PRKAG2, 5'-AMP-activated protein kinase subunit gamma-2, Homo sapiens

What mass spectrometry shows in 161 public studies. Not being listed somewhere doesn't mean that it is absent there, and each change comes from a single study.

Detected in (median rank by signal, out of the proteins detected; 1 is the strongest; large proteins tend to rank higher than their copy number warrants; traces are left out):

right atrial appendage — rank 370 of 3900 (1 study)
OE33 cells — rank 630 of 3700 (1 study)
left ventricle — rank 1100 of 5000 (5 studies, 950 to 2500)
left atrium — rank 1200 of 5300 (1 study)
right atrium — rank 1400 of 5200 (2 studies, 1300 to 1600)
ovary — rank 980 of 2300 (1 study)
Merkel cell carcinoma xenograft tumor (Homo sapiens with Mus musculus) — rank 2100 of 11000 (1 study)
heart — rank 1300 of 4200 (3 studies, 880 to 1400)
prefrontal cortex — rank 2000 of 8500 (1 study)
heart left ventricle — rank 1800 of 6800 (2 studies, 980 to 2700)
interventricular septum — rank 1800 of 5400 (1 study)
skeletal muscle — rank 1700 of 4700 (3 studies, 1300 to 2900)
cardiac organoids — rank 1900 of 5200 (2 studies, 1800 to 2000)
left ventricle myocardium — rank 1400 of 2700 (2 studies, 1300 to 1500)
QH cells — rank 1600 of 3500 (1 study)
lymphoma cell lines — rank 2700 of 9100 (1 study)
stem cell-derived cardiomyocyte aggregates — rank 1800 of 4000 (1 study)
Panc-1 cells — rank 2500 of 7500 (4 studies, 1500 to 5000)
MCF10A cells — rank 2500 of 7300 (3 studies, 1800 to 5100)
myotubes — rank 2100 of 4800 (1 study)
iPSC-derived cardiomyocytes — rank 2200 of 4600 (4 studies, 1600 to 2900)
A549-ACE2 cells (Homo sapiens with Severe acute respiratory syndrome coronavirus 2) — rank 2500 of 5700 (1 study)
A-498 cells — rank 3000 of 7400 (1 study)
myocardium — rank 1800 of 2800 (1 study)
substantia nigra — rank 2500 of 5200 (1 study)
cholangiocytes — rank 3100 of 7500 (1 study)
EA.hy926 cells — rank 3200 of 7900 (2 studies, 3000 to 3300)
soleus muscle — rank 2200 of 3600 (1 study)
cardiac microtissue — rank 2200 of 3300 (1 study)
THP-1 macrophages — rank 2800 of 5500 (1 study)
GAMG cells — rank 3300 of 7000 (2 studies, 2700 to 3900)
OVCAR-8 cells — rank 3200 of 6600 (1 study)
kidney — rank 3200 of 6400 (1 study)
adrenal gland — rank 2400 of 3600 (1 study)
temporal cortex — rank 2800 of 4800 (2 studies, 2300 to 3300)
U251 cells — rank 3000 of 5400 (1 study)
dermal microvascular endothelial cells — rank 3400 of 6700 (2 studies, 2800 to 3900)
induced neurons — rank 3500 of 6800 (2 studies, 2700 to 4200)
tumor pericytes — rank 3100 of 5600 (1 study)
hippocampus — rank 2700 of 4100 (1 study)
placenta barrier model — rank 3500 of 7000 (1 study)
HUVEC — rank 4000 of 8900 (2 studies, 2600 to 5400)
fibroblasts — rank 3500 of 6800 (1 study)
dentate gyrus — rank 3000 of 4900 (1 study)
HFFF-TERT fibroblasts — rank 3300 of 5700 (1 study)
HFFF-TERT fibroblasts (Homo sapiens with Vaccinia virus) — rank 3300 of 5800 (1 study)
proximal tubular epithelial cells — rank 3500 of 6400 (1 study)
HFFF2 cells (Homo sapiens with Human betaherpesvirus 5) — rank 3600 of 6800 (1 study)
white matter — rank 3600 of 6900 (1 study)
RKO cells — rank 3400 of 5900 (1 study)
HEK293T cells — rank 4300 of 9000 (2 studies, 4200 to 4300)
lung microvascular endothelial cells — rank 3000 of 4600 (1 study)
ARPE-19 cells — rank 3700 of 6600 (2 studies, 1900 to 5500)
iPSC-derived cardiac cells — rank 3800 of 6800 (1 study)
MFM223 and MDA-MB-231 cells — rank 3800 of 6900 (1 study)
iPSC-derived cortical neurons — rank 3200 of 4600 (1 study)
brain — rank 3400 of 4900 (2 studies, 3200 to 3500)
cultured breast cell line — rank 4000 of 6900 (1 study)
LX-2 cells — rank 4100 of 7300 (2 studies, 3800 to 4400)
ovarian clear cell carcinoma cells — rank 3800 of 6100 (1 study)
A549 cells — rank 4400 of 8100 (5 studies, 2900 to 5900)
cardiac endothelial cells — rank 4500 of 8400 (1 study)
HT-1080 cells — rank 4400 of 8200 (1 study)
MIA PaCa-2 cells — rank 4100 of 6900 (4 studies, 2900 to 4400)
U-87 MG cells — rank 4400 of 7900 (2 studies, 4200 to 4600)
naive T cells — rank 3700 of 5400 (1 study)
dermal fibroblasts — rank 3800 of 5700 (1 study)
SUM159PT cells — rank 3900 of 6000 (2 studies, 3300 to 4500)
thoracic aorta — rank 4100 of 6800 (1 study)
PC-3 cells — rank 4500 of 7900 (2 studies, 4200 to 4800)
NCI-H2030 cells — rank 4500 of 7900 (1 study)
hippocampal graft (Homo sapiens with Mus musculus) — rank 4500 of 7600 (1 study)
blood outgrowth endothelial cells — rank 4700 of 8300 (1 study)
fibroblasts (Homo sapiens with Human betaherpesvirus 5) — rank 4300 of 6900 (1 study)
SH-SY5Y cells — rank 5100 of 9500 (2 studies, 4400 to 5700)
cortical organoids — rank 4100 of 6100 (1 study)
kidney tubular epithelial cells — rank 5100 of 9200 (1 study)
LM2 cells — rank 4700 of 7400 (1 study)
embryonic stem cells — rank 5300 of 9300 (2 studies, 4800 to 5700)
fibroblasts (Homo sapiens with human cytomegalovirus) — rank 4500 of 6600 (1 study)
MDA-MB-231 cells — rank 5300 of 9300 (5 studies, 3900 to 5900)
iPSC-derived dopaminergic neurons — rank 5300 of 8800 (1 study)
lung endothelial cells — rank 5200 of 8500 (1 study)
osteosarcoma cells — rank 4800 of 7100 (1 study)
HFFF2 cells — rank 4700 of 6700 (1 study)
A549 cells (Homo sapiens with Influenza A virus) — rank 5400 of 8800 (2 studies, 5200 to 5600)
bone marrow mesenchymal stem cells — rank 4900 of 7100 (1 study)
LPS141 cells — rank 5300 of 8200 (1 study)
SW480 cells — rank 5500 of 8800 (2 studies, 5200 to 5900)
brain endothelial cells — rank 5400 of 8500 (1 study)
head and neck squamous cell carcinoma tumor — rank 5700 of 9200 (1 study)
NCI-H1975 cells — rank 5300 of 7900 (1 study)
SK-MEL-147 cells — rank 5300 of 8000 (1 study)
HEK293 cells — rank 5500 of 8400 (2 studies)
H441 cells — rank 5200 of 7600 (1 study)
lung — rank 5600 of 8800 (1 study)
SU.86.86 cells — rank 5400 of 7900 (1 study)
kidney endothelial cells — rank 5600 of 8500 (1 study)
foreskin fibroblasts — rank 5800 of 8800 (1 study)
endothelial colony forming cells — rank 5600 of 8300 (1 study)
COR-L24 cells — rank 5800 of 8500 (1 study)
embryoid bodies — rank 6000 of 9000 (1 study)
aortic endothelial cells — rank 5900 of 8600 (1 study)
liver endothelial cells — rank 5900 of 8400 (1 study)
ovarian tumor — rank 6200 of 8900 (1 study)
HCT116 cells — rank 6200 of 9000 (2 studies, 5000 to 7500)
LS180 cells — rank 7100 of 11000 (1 study)

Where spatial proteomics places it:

cytosol — HEK293 cells, SGBS preadipocytes, iPSC-CMs
cytosol, including cytoskeleton — HCC827 cells

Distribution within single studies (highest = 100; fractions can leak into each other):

kidney cancer cell lines 100, pleura cancer cell lines 87, central nervous system cancer cell lines 60, thyroid cancer cells 60, down to prostate cancer cell lines 37
BT-20 cells 100, HCC38 cells 90, HCC1143 cells 89, CAL-51 cells 82, down to T47D cells 38
MDA-MB-231 cells 100, BT-549 cells 64, MDA-MB-468 cells 52, HCC2157 cells 50, down to MDA-MB-453 cells 42
RPE1 cells 100, HCT116 cells 56, HEK293T cells 41, U2OS cells 33

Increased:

human A549 lung adenocarcinoma cells; dexamethasone (1 µM, 48 h) vs untreated: 2.4x (n=4)
human A549 lung carcinoma cells; cisplatin vs dimethylformamide vehicle: 2.6x (n=5)
human ASC/TERT1 adipose-derived mesenchymal stem cells carrying an empty vector; osteogenic induction for 14 days vs growth medium (day 0), mock control cells: 2.3x (n=3)
human ASC/TERT1 adipose-derived mesenchymal stem cells carrying a control shRNA vector; osteogenic induction for 14 days vs growth medium (day 0), control shRNA cells: 2.2x (n=3)
human Calu-3 lung adenocarcinoma cells; alpha variant SARS-CoV-2 (7 days) vs not infected: 1.4x (n=3)
10-week cortical organoids differentiated from human induced pluripotent stem cells vs human induced pluripotent stem cells (UCLiOO017-A-1 line); cortical organoids (IDMA medium) vs undifferentiated iPSCs: quantified only in IDMA organoid (n=3)
10-week cortical organoids differentiated from human induced pluripotent stem cells vs human induced pluripotent stem cells (UCLiOO017-A-1 line); cortical organoids (BrainPhys medium) vs undifferentiated iPSCs: quantified only in BrainPhys organoid (n=3)
human HCC827 lung adenocarcinoma cells; gefitinib-resistant HCC827/GR vs parental HCC827: 2.1x (n=3)
human HT-1080 cells; NCGC-6782 (1 µM, 24 h) vs DMSO: 1.6x (n=4)
H9 human embryonic stem cells differentiating into induced neurons by NGN2 induction; day 1 vs day 0 of neuronal differentiation: 1.4x (n=2)
H9 human embryonic stem cells differentiating into induced neurons by NGN2 induction; day 6 vs day 0 of neuronal differentiation: 1.4x (n=2)
H9 human embryonic stem cells differentiating into induced neurons by NGN2 induction; day 12 vs day 0 of neuronal differentiation: 1.7x (n=2)
human iPSC-derived cells carrying doxycycline-inducible NGN2, cultured feeder-free; day 7 of neuronal induction vs undifferentiated iPSCs: 2.1x (n=3)
human iPSC-derived cells carrying doxycycline-inducible NGN2, cultured feeder-free; day 14 of neuronal induction vs undifferentiated iPSCs: 2.8x (n=3)
human iPSC-derived cardiomyocytes; day 60 vs day 5 of maturation, wild type: 78x (n=3)
human iPSC-derived cardiomyocytes; day 60 vs day 5 of maturation, cTnC D65A mutant: 61x (n=3)
human jejunal enteroids derived from adult stem cells; apical-out suspension culture vs Matrigel culture, both in differentiation medium for 6 days: 4.2x (n=4)
human KGN granulosa tumor cells; PUM2 siRNA vs non-targeting siRNA: 1.9x (n=3)
human MDA-MB-231 breast cancer cells; palbociclib (7 days) vs DMSO, in serum-containing medium: 1.4x (n=2)
human MDA-MB-231 triple-negative breast cancer cells; radioresistant vs parental (radiosensitive): 2x (n=3)
human PC3 prostate cancer cells vs human RWPE-1 benign prostate epithelial cells; PC3 prostate cancer cells vs benign RWPE-1 cells, both in MEM: 2.5x (n=3)
human ReNcell neural stem cells differentiated into neurons; day 8 vs day 0 of neuronal induction, 3D culture: 1.7x (n=2)
human ReNcell neural stem cells differentiated into neurons; day 18 vs day 0 of neuronal induction, 3D culture: 2x (n=2)
human SH-SY5Y neuroblastoma cells; differentiation for 10 days vs undifferentiated, wild type: 3.2x (n=3)
vastus lateralis skeletal muscle of adult men; long-term endurance training vs untrained, in men: 2.1x (n=9)
vastus lateralis skeletal muscle of adult women; long-term endurance training vs untrained, in women: 2x (n=8)
intact dorsal forebrain-enriched telencephalic organoids grown from human H9 embryonic stem cells; day 60 vs day 40: 1.4x (n=3)
human U251 glioblastoma cells under continuous temozolomide treatment; temozolomide for 6 days vs untreated: 2x (n=5)
human U251 glioblastoma cells under continuous temozolomide treatment; temozolomide for 10 days vs untreated: 1.6x (n=5)
human U251 glioblastoma cells under continuous temozolomide treatment; temozolomide for 13 days vs untreated: 1.7x (n=5)
human U251 glioblastoma cells under continuous temozolomide treatment; temozolomide for 21 days vs untreated: 2.1x (n=5)
human WI-38 fibroblast cells; aging vs control: 1.9x

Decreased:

primary B cells isolated from human peripheral blood and cultured; EBV infection (4 days) vs uninfected: 2.5x (n=3)
primary B cells isolated from human peripheral blood and cultured; EBV infection (7 days) vs uninfected: 3.2x (n=3)
primary B cells isolated from human peripheral blood and cultured; EBV infection (14 days) vs uninfected: 3.3x (n=3)
human induced pluripotent stem cells 201B7 vs human dermal fibroblasts HDF1388 in culture; iPSC 201B7 vs parental dermal fibroblasts: 1.6x (n=3)
human induced pluripotent stem cells differentiated into keratinocytes in culture; passage 0 vs day 17 of differentiation: 2x (n=5)
early-stage non-small cell lung cancer tumours; squamous cell carcinoma vs adenocarcinoma: 1.4x (n=32)
human MCF10A cells; TGF-β1 (10 days) vs untreated: 1.4x (n=2)
WHO grade I meningioma tumour tissue from patients; formalin-fixed paraffin-embedded vs fresh frozen preservation: 2.2x (n=8)
tissue-engineered human veins; reconditioning with whole blood vs decellularized: 1.8x (n=15)

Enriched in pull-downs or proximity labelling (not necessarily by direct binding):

anti-FLAG pull-downs from human BT-12 atypical teratoid rhabdoid tumor cells; 3xFLAG-AMBRA1 pull-down vs 3xFLAG alone: 2.3x (n=5)
StrepTactin pull-downs from doxycycline-induced human HEK 293 cells overexpressing a Strep-HA-tagged bait; SLC4A4 pull-down vs GFP alone: quantified only in SLC4A4 (n=2)
Strep affinity pull-downs from human HEK293T cells; TwinStrep-AMPK alpha1 pull-down vs vector control pull-down: quantified only in AMPK alpha1 bait (n=3)

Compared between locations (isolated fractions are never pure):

extracellular vesicles isolated by density gradient from postmortem brain tissue of individuals with Alzheimer's disease; density fraction 4 (endo-lysosomal-enriched EVs) vs fraction 1 (plasma membrane-enriched EVs): 2.6x higher (n=8)

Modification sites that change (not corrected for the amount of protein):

K332 ubiquitylation (GlyGly on lysine) (Q9UGJ0): left atrial appendage tissue of patients undergoing cardiac valve surgery; atrial fibrillation vs sinus rhythm: 2.4x higher (n=3)
K510 ubiquitylation (GlyGly on lysine) (Q9UGJ0): left atrial appendage tissue of patients undergoing cardiac valve surgery; atrial fibrillation vs sinus rhythm: 1.9x higher (n=3)
S143 phosphorylation (Q9UGJ0): human BT-474 cells; 10% serum (10 min) vs untreated: 2x higher (n=4)
S162 phosphorylation (Q9UGJ0): human BT-474 cells; 10% serum (10 min) vs untreated: 2.9x lower (n=4)
S196 phosphorylation (Q9UGJ0): human OVCAR5 ovarian cancer cells; cisplatin for 24 h vs untreated, V5 control cells: 2x lower (n=4)
S196 phosphorylation (Q9UGJ0): human retinal pigment epithelial cells; okadaic acid vs untreated: 1.4x lower (n=3)
S196 phosphorylation (Q9UGJ0): human RPE1 epithelial cells; DYRK1B-SFB overexpression (doxycycline, 36 h) vs DYRK1B control line: 1.4x higher (n=2)
S65 phosphorylation (Q9UGJ0): human BT-474 cells; 10% serum (10 min) vs untreated: 2.1x higher (n=4)
S71 phosphorylation (Q9UGJ0): human D425 medulloblastoma cells; bFGF (50 ng/ml, 5 min) vs PBS, both with DMSO pretreatment: 1.5x lower (n=3)
S71 phosphorylation (Q9UGJ0): human D425 medulloblastoma cells; bFGF (50 ng/ml, 5 min) vs PBS, both with Prostetin pretreatment: 1.5x lower (n=3)
S71 phosphorylation (Q9UGJ0): human MIA PaCa-2 cells; 10% serum (10 min) vs untreated: 4.6x lower (n=4)
S87 phosphorylation (Q9UGJ0): human BT-474 cells; 10% serum (10 min) vs untreated: 46x higher (n=4)
S90 phosphorylation (Q9UGJ0): human BT-474 cells; 10% serum (10 min) vs untreated: 40x higher (n=4)